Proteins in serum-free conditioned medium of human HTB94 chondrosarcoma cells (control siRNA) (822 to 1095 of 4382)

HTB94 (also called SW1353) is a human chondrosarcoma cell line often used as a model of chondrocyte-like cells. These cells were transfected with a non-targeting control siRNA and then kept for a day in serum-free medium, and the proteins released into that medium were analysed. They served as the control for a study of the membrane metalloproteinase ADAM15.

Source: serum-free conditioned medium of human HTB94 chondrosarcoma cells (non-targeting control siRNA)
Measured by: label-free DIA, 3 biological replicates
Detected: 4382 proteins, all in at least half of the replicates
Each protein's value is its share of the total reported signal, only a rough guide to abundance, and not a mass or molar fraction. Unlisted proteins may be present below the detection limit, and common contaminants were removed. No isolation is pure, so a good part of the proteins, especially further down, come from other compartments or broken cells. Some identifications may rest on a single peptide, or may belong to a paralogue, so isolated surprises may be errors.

HMGB3 – High mobility group protein B3: 170 ppm, annotated in: nucleus and chromosome
BOC – Brother of CDO: 170 ppm, annotated in: cell membrane
HMGA1 – High mobility group protein HMG-I/HMG-Y: 170 ppm, annotated in: nucleus and chromosome
TFRC – Transferrin receptor protein 1: 170 ppm, annotated in: cell membrane and melanosome
LAP3 – Cytosol aminopeptidase: 170 ppm, annotated in: cytoplasm
NSFL1C – NSFL1 cofactor p47: 170 ppm, annotated in: nucleus and Golgi
CAPN2 – Calpain-2 catalytic subunit: 170 ppm, annotated in: cytoplasm and cell membrane
LSG1 – Large subunit GTPase 1 homolog: 170 ppm, annotated in: cytoplasm and endoplasmic reticulum
IPO9 – Importin-9: 170 ppm, annotated in: cytoplasm and nucleus
ATP6V1B2 – V-type proton ATPase subunit B, brain isoform: 170 ppm, annotated in: apical cell membrane and melanosome
RPA1 – Replication protein A 70 kDa DNA-binding subunit: 170 ppm, annotated in: nucleus and pml body
CHORDC1 – Cysteine and histidine-rich domain-containing protein 1: 170 ppm
ECHS1 – Enoyl-CoA hydratase, mitochondrial: 170 ppm, annotated in: mitochondrion
PPIL1 – Peptidyl-prolyl cis-trans isomerase-like 1: 170 ppm, annotated in: nucleus
CEP44 – Centrosomal protein of 44 kDa: 170 ppm, annotated in: cytoplasm and cytoskeleton
RUVBL1 – RuvB-like 1: 170 ppm, annotated in: nucleus and nucleoplasm
RSU1 – Ras suppressor protein 1: 170 ppm
BTF3 – Transcription factor BTF3: 170 ppm, annotated in: cytoplasm and nucleus
COX6B1 – Cytochrome c oxidase subunit 6B1: 170 ppm, annotated in: mitochondrion
PFAS – Phosphoribosylformylglycinamidine synthase: 170 ppm, annotated in: cytoplasm
MINPP1 – Multiple inositol polyphosphate phosphatase 1: 170 ppm, annotated in: endoplasmic reticulum and secreted
RPS15 – Small ribosomal subunit protein uS19: 170 ppm, annotated in: cytoplasm
NT5DC3 – 5'-nucleotidase domain-containing protein 3: 170 ppm
LRP1 – Prolow-density lipoprotein receptor-related protein 1: 160 ppm, annotated in: cell membrane and membrane
PAEP – Glycodelin: 160 ppm, annotated in: secreted
HGH1 – Protein HGH1 homolog: 160 ppm
THRAP3 – Thyroid hormone receptor-associated protein 3: 160 ppm, annotated in: nucleus and nucleoplasm
SDHB – Succinate dehydrogenase [ubiquinone] iron-sulfur subunit, mitochondrial: 160 ppm, annotated in: mitochondrion
UBE2H – Ubiquitin-conjugating enzyme E2 H: 160 ppm
EIF5B – Eukaryotic translation initiation factor 5B: 160 ppm, annotated in: cytoplasm
SPESP1 – Sperm equatorial segment protein 1: 160 ppm, annotated in: cytoplasmic vesicle and secretory vesicle
EPRS1 – Bifunctional glutamate/proline--tRNA ligase: 160 ppm, annotated in: cytoplasm and cytosol
NPEPPS – Puromycin-sensitive aminopeptidase: 160 ppm, annotated in: cytoplasm and cytosol
SERPINB1 – Leukocyte elastase inhibitor: 160 ppm, annotated in: secreted and cytoplasm
CRKL – Crk-like protein: 160 ppm
MAPK15 – Mitogen-activated protein kinase 15: 160 ppm, annotated in: cytoplasm and cytoskeleton
PTRHD1 – Putative peptidyl-tRNA hydrolase PTRHD1: 160 ppm
AASDHPPT – L-aminoadipate-semialdehyde dehydrogenase-phosphopantetheinyl transferase: 160 ppm, annotated in: cytoplasm and cytosol
HLA-H – Putative HLA class I histocompatibility antigen, alpha chain H: 160 ppm, annotated in: cell membrane
ADSL – Adenylosuccinate lyase: 160 ppm
ASAH1 – Acid ceramidase: 160 ppm, annotated in: lysosome and secreted
LSM7 – U6 snRNA-associated Sm-like protein LSm7: 160 ppm, annotated in: nucleus
RNPEP – Aminopeptidase B: 160 ppm, annotated in: secreted
CLNS1A – Methylosome subunit pICln: 160 ppm, annotated in: cytoplasm and cytosol
WARS1 – Tryptophan--tRNA ligase, cytoplasmic: 160 ppm, annotated in: cytoplasm
GMFB – Glia maturation factor beta: 160 ppm
SNX12 – Sorting nexin-12: 160 ppm, annotated in: membrane
SARNP – SAP domain-containing ribonucleoprotein: 160 ppm, annotated in: nucleus
PDCD6IP – Programmed cell death 6-interacting protein: 160 ppm, annotated in: cytoplasm and cytosol
FARSA – Phenylalanine--tRNA ligase alpha subunit: 160 ppm, annotated in: cytoplasm
MCM3 – DNA replication licensing factor MCM3: 160 ppm, annotated in: nucleus and chromosome
TIPRL – TIP41-like protein: 160 ppm, annotated in: cytoplasm
SBDS – Ribosome maturation protein SBDS: 160 ppm, annotated in: cytoplasm and nucleus
GNPNAT1 – Glucosamine 6-phosphate N-acetyltransferase: 160 ppm, annotated in: Golgi and endosome membrane
PCDHGC3 – Protocadherin gamma-C3: 160 ppm, annotated in: cell membrane
TCEA1 – Transcription elongation factor A protein 1: 160 ppm, annotated in: nucleus
RRM1 – Ribonucleoside-diphosphate reductase large subunit: 160 ppm, annotated in: cytoplasm
OXSR1 – Serine/threonine-protein kinase OSR1: 160 ppm, annotated in: cytoplasm
CDV3 – Protein CDV3 homolog: 160 ppm, annotated in: cytoplasm
PFKP – ATP-dependent 6-phosphofructokinase, platelet type: 160 ppm, annotated in: cytoplasm
SNRPA1 – U2 small nuclear ribonucleoprotein A': 160 ppm, annotated in: nucleus
AIFM1 – Apoptosis-inducing factor 1, mitochondrial: 160 ppm, annotated in: mitochondrion and cytoplasm
VBP1 – Prefoldin subunit 3: 150 ppm, annotated in: cytoplasm and nucleus
DDX46 – Probable ATP-dependent RNA helicase DDX46: 150 ppm, annotated in: nucleus and cajal body
RO60 – RNA-binding protein RO60: 150 ppm, annotated in: cytoplasm
DPP3 – Dipeptidyl peptidase 3: 150 ppm, annotated in: cytoplasm and cytosol
DAZAP1 – DAZ-associated protein 1: 150 ppm, annotated in: cytoplasm and nucleus
SLC3A2 – Amino acid transporter heavy chain SLC3A2: 150 ppm, annotated in: apical cell membrane and cell membrane
CNN2 – Calponin-2: 150 ppm
PNMA5 – Paraneoplastic antigen-like protein 5: 150 ppm, annotated in: nucleus
ARPC1B – Actin-related protein 2/3 complex subunit 1B: 150 ppm, annotated in: cytoplasm and cytoskeleton
RPL38 – Large ribosomal subunit protein eL38: 150 ppm, annotated in: cytoplasm
NAA25 – N-alpha-acetyltransferase 25, NatB auxiliary subunit: 150 ppm, annotated in: cytoplasm
DDX1 – ATP-dependent RNA helicase DDX1: 150 ppm, annotated in: nucleus and cytoplasm
MTREX – Exosome RNA helicase MTR4: 150 ppm, annotated in: nucleus and nucleoplasm
SGTA – Small glutamine-rich tetratricopeptide repeat-containing protein alpha: 150 ppm, annotated in: cytoplasm and nucleus
FHL1 – Four and a half LIM domains protein 1: 150 ppm, annotated in: cytoplasm and nucleus
IMPDH2 – Inosine-5'-monophosphate dehydrogenase 2: 150 ppm, annotated in: cytoplasm and nucleus
ALDOC – Fructose-bisphosphate aldolase C: 150 ppm
NUDCD3 – NudC domain-containing protein 3: 150 ppm
EIF3L – Eukaryotic translation initiation factor 3 subunit L: 150 ppm, annotated in: cytoplasm
DCTN4 – Dynactin subunit 4: 150 ppm, annotated in: cytoplasm and cytoskeleton
GRPEL1 – GrpE protein homolog 1, mitochondrial: 150 ppm, annotated in: mitochondrion
TMPO – Lamina-associated polypeptide 2, isoform alpha: 150 ppm, annotated in: nucleus and chromosome
BASP1 – Brain acid soluble protein 1: 150 ppm, annotated in: cell membrane and cell projection
EIF3H – Eukaryotic translation initiation factor 3 subunit H: 150 ppm, annotated in: cytoplasm
EIF4A3 – Eukaryotic initiation factor 4A-III: 150 ppm, annotated in: nucleus and cytoplasm
MCM6 – DNA replication licensing factor MCM6: 150 ppm, annotated in: nucleus and chromosome
PDLIM7 – PDZ and LIM domain protein 7: 150 ppm, annotated in: cytoplasm and cytoskeleton
RHOA – Transforming protein RhoA: 150 ppm, annotated in: cell membrane and cytoplasm
AP1M1 – AP-1 complex subunit mu-1: 150 ppm, annotated in: Golgi and cytoplasmic vesicle
LOX – Protein-lysine 6-oxidase: 150 ppm, annotated in: secreted and extracellular space
IPO4 – Importin-4: 150 ppm, annotated in: cytoplasm and nucleus
RPL23 – Large ribosomal subunit protein uL14: 150 ppm, annotated in: cytoplasm
SEC23A – Protein transport protein Sec23A: 150 ppm, annotated in: cytoplasmic vesicle and copii-coated vesicle membrane
EIF1 – Eukaryotic translation initiation factor 1: 150 ppm, annotated in: cytoplasm
STX7 – Syntaxin-7: 150 ppm, annotated in: early endosome membrane
RCN1 – Reticulocalbin-1: 150 ppm, annotated in: endoplasmic reticulum
DENR – Density-regulated protein: 150 ppm, annotated in: cytoplasm
EIF5 – Eukaryotic translation initiation factor 5: 150 ppm, annotated in: cytoplasm
DPY30 – Protein dpy-30 homolog: 150 ppm, annotated in: nucleus and Golgi
UBFD1 – Ubiquitin domain-containing protein UBFD1: 150 ppm
PCBP3 – Poly(rC)-binding protein 3: 150 ppm, annotated in: cytoplasm
GBE1 – 1,4-alpha-glucan-branching enzyme: 150 ppm
MTHFD1 – C-1-tetrahydrofolate synthase, cytoplasmic: 150 ppm, annotated in: cytoplasm
DTD1 – D-aminoacyl-tRNA deacylase 1: 150 ppm, annotated in: nucleus and cytoplasm
SEC24C – Protein transport protein Sec24C: 150 ppm, annotated in: cytoplasmic vesicle and copii-coated vesicle membrane
BPIFA3 – BPI fold-containing family A member 3: 150 ppm, annotated in: secreted
MYCBP – c-Myc-binding protein: 150 ppm, annotated in: cytoplasm and nucleus
CNBP – CCHC-type zinc finger nucleic acid binding protein: 150 ppm, annotated in: nucleus and cytoplasm
GATD3 – Glutamine amidotransferase-like class 1 domain-containing protein 3, mitochondrial: 150 ppm, annotated in: mitochondrion
CARS1 – Cysteine--tRNA ligase, cytoplasmic: 150 ppm, annotated in: cytoplasm
PPP1CA – Serine/threonine-protein phosphatase PP1-alpha catalytic subunit: 140 ppm, annotated in: cytoplasm and nucleus
PSMD11 – 26S proteasome non-ATPase regulatory subunit 11: 140 ppm, annotated in: nucleus and cytoplasm
PTGR1 – Prostaglandin reductase 1: 140 ppm, annotated in: cytoplasm
LSM8 – U6 snRNA-associated Sm-like protein LSm8: 140 ppm, annotated in: nucleus
HNRNPUL2 – Heterogeneous nuclear ribonucleoprotein U-like protein 2: 140 ppm, annotated in: nucleus
SMS – Spermine synthase: 140 ppm
EIF4EBP1 – Eukaryotic translation initiation factor 4E-binding protein 1: 140 ppm, annotated in: cytoplasm and nucleus
GALNT10 – Polypeptide N-acetylgalactosaminyltransferase 10: 140 ppm, annotated in: Golgi
ITGB1 – Integrin beta-1: 140 ppm, annotated in: cell membrane and cell projection
PYGL – Glycogen phosphorylase, liver form: 140 ppm, annotated in: cytoplasm and cytosol
IMPA1 – Inositol monophosphatase 1: 140 ppm, annotated in: cytoplasm
IDI1 – Isopentenyl-diphosphate Delta-isomerase 1: 140 ppm, annotated in: peroxisome
CAST – Calpastatin: 140 ppm
RRBP1 – Ribosome-binding protein 1: 140 ppm, annotated in: endoplasmic reticulum
ANXA5 – Annexin A5: 140 ppm
IRF2BP2 – Interferon regulatory factor 2-binding protein 2: 140 ppm, annotated in: cytoplasm and nucleus
SAE1 – SUMO-activating enzyme subunit 1: 140 ppm, annotated in: nucleus
DKC1 – H/ACA ribonucleoprotein complex subunit DKC1: 140 ppm, annotated in: nucleus and nucleolus
FST – Follistatin: 140 ppm, annotated in: secreted and nucleus
ECI1 – Enoyl-CoA delta isomerase 1, mitochondrial: 140 ppm, annotated in: mitochondrion
TARDBP – TAR DNA-binding protein 43: 140 ppm, annotated in: nucleus and cytoplasm
UFM1 – Ubiquitin-fold modifier 1: 140 ppm, annotated in: nucleus and cytoplasm
ATP6AP2 – Renin receptor: 140 ppm, annotated in: endoplasmic reticulum and lysosome
PGM1 – Phosphoglucomutase-1: 140 ppm, annotated in: cytoplasm
ITPA – Inosine triphosphate pyrophosphatase: 140 ppm, annotated in: cytoplasm
EIF1AX – Eukaryotic translation initiation factor 1A, X-chromosomal: 140 ppm, annotated in: cytoplasm
CLTB – Clathrin light chain B: 140 ppm, annotated in: cytoplasmic vesicle membrane and membrane
SERPINF1 – Pigment epithelium-derived factor: 140 ppm, annotated in: secreted and melanosome
MATR3 – Matrin-3: 140 ppm, annotated in: nucleus
GSPT1 – Eukaryotic peptide chain release factor GTP-binding subunit ERF3A: 140 ppm
IGFBP6 – Insulin-like growth factor-binding protein 6: 140 ppm, annotated in: secreted
CTH – Cystathionine gamma-lyase: 140 ppm, annotated in: cytoplasm
NRDC – Nardilysin: 140 ppm, annotated in: mitochondrion and cell projection
H1-0 – Histone H1.0: 140 ppm, annotated in: nucleus and chromosome
CANT1 – Soluble calcium-activated nucleotidase 1: 140 ppm, annotated in: endoplasmic reticulum and Golgi
RAB1B – Ras-related protein Rab-1B: 140 ppm, annotated in: cytoplasm and membrane
ENAH – Protein enabled homolog: 140 ppm, annotated in: cytoplasm and cytoskeleton
RCC1 – Regulator of chromosome condensation: 140 ppm, annotated in: nucleus and chromosome
RPA2 – Replication protein A 32 kDa subunit: 140 ppm, annotated in: nucleus and pml body
SAFB2 – Scaffold attachment factor B2: 140 ppm, annotated in: cytoplasm and nucleus
NAA10 – N-alpha-acetyltransferase 10: 140 ppm, annotated in: cytoplasm and nucleus
THOP1 – Thimet oligopeptidase: 140 ppm, annotated in: cytoplasm
TXNDC5 – Thioredoxin domain-containing protein 5: 140 ppm, annotated in: endoplasmic reticulum
AP1B1 – AP-1 complex subunit beta-1: 140 ppm, annotated in: Golgi and cytoplasmic vesicle
GET4 – Golgi to ER traffic protein 4 homolog: 130 ppm, annotated in: cytoplasm and cytosol
SMARCC2 – SWI/SNF complex subunit SMARCC2: 130 ppm, annotated in: nucleus
CFB – Complement factor B: 130 ppm, annotated in: secreted and cell surface
RNASET2 – Ribonuclease T2: 130 ppm, annotated in: secreted and lysosome
KPNA2 – Importin subunit alpha-1: 130 ppm, annotated in: cytoplasm and nucleus
TIAL1 – Nucleolysin TIAR: 130 ppm, annotated in: nucleus and cytoplasm
RPL35A – Large ribosomal subunit protein eL33: 130 ppm, annotated in: cytoplasm
RANGAP1 – Ran GTPase-activating protein 1: 130 ppm, annotated in: cytoplasm and nucleus
PSMD9 – 26S proteasome non-ATPase regulatory subunit 9: 130 ppm
AIMP1 – Aminoacyl tRNA synthase complex-interacting multifunctional protein 1: 130 ppm, annotated in: nucleus and cytoplasm
MAP1LC3B2/MAP1LC3B – Microtubule-associated protein 1 light chain 3 beta 2: 130 ppm, annotated in: cytoplasmic vesicle and autophagosome membrane
PRMT5 – Protein arginine N-methyltransferase 5: 130 ppm, annotated in: cytoplasm and nucleus
MARS1 – Methionine--tRNA ligase, cytoplasmic: 130 ppm, annotated in: cytoplasm and cytosol
CCDC80 – Coiled-coil domain-containing protein 80: 130 ppm, annotated in: secreted and extracellular space
POLDIP2 – Polymerase delta-interacting protein 2: 130 ppm, annotated in: mitochondrion and nucleus
QARS1 – Glutamine--tRNA ligase: 130 ppm, annotated in: cytoplasm and cytosol
EPS15 – Epidermal growth factor receptor substrate 15: 130 ppm, annotated in: cytoplasm and cell membrane
UBA2 – SUMO-activating enzyme subunit 2: 130 ppm, annotated in: cytoplasm and nucleus
UGP2 – UTP--glucose-1-phosphate uridylyltransferase: 130 ppm, annotated in: cytoplasm
CYRIB – CYFIP-related Rac1 interactor B: 130 ppm, annotated in: membrane and mitochondrion
ALCAM – CD166 antigen: 130 ppm, annotated in: cell membrane and cell projection
FKBP3 – Peptidyl-prolyl cis-trans isomerase FKBP3: 130 ppm, annotated in: nucleus
TUBB6 – Tubulin beta-6 chain: 130 ppm, annotated in: cytoplasm and cytoskeleton
RPS17 – Small ribosomal subunit protein eS17: 130 ppm, annotated in: cytoplasm and nucleus
ETHE1 – Persulfide dioxygenase ETHE1, mitochondrial: 130 ppm, annotated in: cytoplasm and nucleus
PCK2 – Phosphoenolpyruvate carboxykinase [GTP], mitochondrial: 130 ppm, annotated in: mitochondrion
TOP1 – DNA topoisomerase 1: 130 ppm, annotated in: nucleus and nucleolus
PIN4 – Peptidyl-prolyl cis-trans isomerase NIMA-interacting 4: 130 ppm, annotated in: nucleus and nucleolus
DNAJC8 – DnaJ homolog subfamily C member 8: 130 ppm, annotated in: nucleus
RECQL – ATP-dependent DNA helicase Q1: 130 ppm, annotated in: nucleus
PTK7 – Inactive tyrosine-protein kinase 7: 130 ppm, annotated in: membrane and cell junction
APRT – Adenine phosphoribosyltransferase: 130 ppm, annotated in: cytoplasm
CDC42 – Cell division control protein 42 homolog: 130 ppm, annotated in: cell membrane and cytoplasm
ADK – Adenosine kinase: 130 ppm, annotated in: nucleus and cytoplasm
PSMD12 – 26S proteasome non-ATPase regulatory subunit 12: 130 ppm
ME1 – NADP-dependent malic enzyme: 130 ppm, annotated in: cytoplasm
DDX6 – Probable ATP-dependent RNA helicase DDX6: 130 ppm, annotated in: cytoplasm and p-body
AMPD2 – AMP deaminase 2: 130 ppm
ASNS – Asparagine synthetase [glutamine-hydrolyzing]: 130 ppm
ENOPH1 – Enolase-phosphatase E1: 130 ppm, annotated in: cytoplasm and nucleus
EIF3K – Eukaryotic translation initiation factor 3 subunit K: 130 ppm, annotated in: nucleus and cytoplasm
YKT6 – Synaptobrevin homolog YKT6: 130 ppm, annotated in: cytoplasm and cytosol
ATP5IF1 – ATPase inhibitor, mitochondrial: 130 ppm, annotated in: mitochondrion
PSMD13 – 26S proteasome non-ATPase regulatory subunit 13: 130 ppm
DYNC1H1 – Cytoplasmic dynein 1 heavy chain 1: 130 ppm, annotated in: cytoplasm and cytoskeleton
CHD4 – Chromodomain-helicase-DNA-binding protein 4: 120 ppm, annotated in: nucleus and cytoplasm
BLMH – Bleomycin hydrolase: 120 ppm, annotated in: cytoplasm and cytoplasmic granule
EIF2S2 – Eukaryotic translation initiation factor 2 subunit 2: 120 ppm, annotated in: cytoplasm and cytosol
LRRC47 – Leucine-rich repeat-containing protein 47: 120 ppm
SIAE – Sialate O-acetylesterase: 120 ppm, annotated in: lysosome and cytoplasm
KMT2D – Histone-lysine N-methyltransferase 2D: 120 ppm, annotated in: nucleus
PDGFA – Platelet-derived growth factor subunit A: 120 ppm, annotated in: secreted
AP2M1 – AP-2 complex subunit mu: 120 ppm, annotated in: cell membrane and membrane
TNPO1 – Transportin-1: 120 ppm, annotated in: cytoplasm and nucleus
POTEI – POTE ankyrin domain family member I: 120 ppm
CPOX – Oxygen-dependent coproporphyrinogen-III oxidase, mitochondrial: 120 ppm, annotated in: mitochondrion
MYG1 – MYG1 exonuclease: 120 ppm, annotated in: nucleus and nucleoplasm
SMPD1 – Sphingomyelin phosphodiesterase: 120 ppm, annotated in: lysosome and lipid droplet
TSN – Translin: 120 ppm, annotated in: cytoplasm and nucleus
NNMT – Nicotinamide N-methyltransferase: 120 ppm, annotated in: cytoplasm
PROS1 – Vitamin K-dependent protein S: 120 ppm, annotated in: secreted
PFDN6 – Prefoldin subunit 6: 120 ppm
JPT1 – Jupiter microtubule associated homolog 1: 120 ppm, annotated in: nucleus and cytoplasm
CBFB – Core-binding factor subunit beta: 120 ppm, annotated in: nucleus
RDX – Radixin: 120 ppm, annotated in: cell membrane and cytoplasm
HDGFL2 – Hepatoma-derived growth factor-related protein 2: 120 ppm, annotated in: nucleus and cytoplasm
MCM4 – DNA replication licensing factor MCM4: 120 ppm, annotated in: nucleus and chromosome
PLPBP – Pyridoxal phosphate homeostasis protein: 120 ppm
BLVRA – Biliverdin reductase A: 120 ppm, annotated in: cytoplasm and cytosol
QSOX2 – Sulfhydryl oxidase 2: 120 ppm, annotated in: membrane and secreted
DCTD – Deoxycytidylate deaminase: 120 ppm
CHST11 – Carbohydrate sulfotransferase 11: 120 ppm, annotated in: Golgi
GNA13 – Guanine nucleotide-binding protein subunit alpha-13: 120 ppm, annotated in: cell membrane and melanosome
P3H1 – Prolyl 3-hydroxylase 1: 120 ppm, annotated in: endoplasmic reticulum and secreted
MCM5 – DNA replication licensing factor MCM5: 120 ppm, annotated in: nucleus and chromosome
LSM2 – U6 snRNA-associated Sm-like protein LSm2: 120 ppm, annotated in: nucleus
PITRM1 – Presequence protease, mitochondrial: 120 ppm, annotated in: mitochondrion
RPA3 – Replication protein A 14 kDa subunit: 120 ppm, annotated in: nucleus
ME2 – NAD-dependent malic enzyme, mitochondrial: 120 ppm, annotated in: mitochondrion
EIF3M – Eukaryotic translation initiation factor 3 subunit M: 120 ppm, annotated in: cytoplasm
HCFC1 – Host cell factor 1: 120 ppm, annotated in: cytoplasm and nucleus
PSMD2 – 26S proteasome non-ATPase regulatory subunit 2: 120 ppm
PDCD10 – Programmed cell death protein 10: 120 ppm, annotated in: cytoplasm and Golgi
CCL24 – C-C motif chemokine 24: 120 ppm, annotated in: secreted
COPS3 – COP9 signalosome complex subunit 3: 120 ppm, annotated in: cytoplasm and nucleus
ADD2 – Beta-adducin: 120 ppm, annotated in: cytoplasm and cytoskeleton
GTF2F2 – General transcription factor IIF subunit 2: 120 ppm, annotated in: nucleus
LTBP4 – Latent-transforming growth factor beta-binding protein 4: 120 ppm, annotated in: secreted and extracellular space
NRP2 – Neuropilin-2: 120 ppm, annotated in: membrane and secreted
COPS2 – COP9 signalosome complex subunit 2: 120 ppm, annotated in: cytoplasm and nucleus
PPME1 – Protein phosphatase methylesterase 1: 120 ppm
SF3A2 – Splicing factor 3A subunit 2: 120 ppm, annotated in: nucleus
ATP6V1A – V-type proton ATPase catalytic subunit A: 120 ppm, annotated in: cytoplasm and cytosol
BPNT1 – 3'(2'),5'-bisphosphate nucleotidase 1: 120 ppm
RTN4RL2 – Reticulon-4 receptor-like 2: 120 ppm, annotated in: cell membrane and membrane raft
U2AF1 – Splicing factor U2AF 35 kDa subunit: 120 ppm, annotated in: nucleus
C1RL – Complement C1r subcomponent-like protein: 120 ppm, annotated in: secreted
CRTAP – Cartilage-associated protein: 120 ppm, annotated in: secreted and extracellular space
WDR77 – Methylosome protein WDR77: 120 ppm, annotated in: nucleus and cytoplasm
PFDN1 – Prefoldin subunit 1: 120 ppm
NUP50 – Nuclear pore complex protein Nup50: 110 ppm, annotated in: nucleus and nuclear pore complex
DNAJC9 – DnaJ homolog subfamily C member 9: 110 ppm, annotated in: nucleus and cytoplasm
AP2A1 – AP-2 complex subunit alpha-1: 110 ppm, annotated in: cell membrane and membrane
SPOCK1 – Testican-1: 110 ppm, annotated in: secreted and extracellular space
ABCB6 – ATP-binding cassette sub-family B member 6: 110 ppm, annotated in: cell membrane and mitochondrion
AAMP – Angio-associated migratory cell protein: 110 ppm, annotated in: cell membrane and cytoplasm
IRGQ – Immunity-related GTPase family Q protein: 110 ppm, annotated in: lysosome and cytoplasmic vesicle
ELOC – Elongin-C: 110 ppm, annotated in: nucleus
EIF4H – Eukaryotic translation initiation factor 4H: 110 ppm, annotated in: cytoplasm and perinuclear region
XRN2 – 5'-3' exoribonuclease 2: 110 ppm, annotated in: nucleus and nucleolus
ACP1 – Low molecular weight phosphotyrosine protein phosphatase: 110 ppm, annotated in: cytoplasm
AIP – AH receptor-interacting protein: 110 ppm, annotated in: cytoplasm
FERMT2 – Fermitin family homolog 2: 110 ppm, annotated in: cytoplasm and cell cortex
PPAT – Amidophosphoribosyltransferase: 110 ppm
ATOX1 – Copper transport protein ATOX1: 110 ppm
RSL1D1 – Ribosomal L1 domain-containing protein 1: 110 ppm, annotated in: nucleus and nucleolus
PDGFRB – Platelet-derived growth factor receptor beta: 110 ppm, annotated in: cell membrane and cytoplasmic vesicle
PSMG2 – Proteasome assembly chaperone 2: 110 ppm, annotated in: nucleus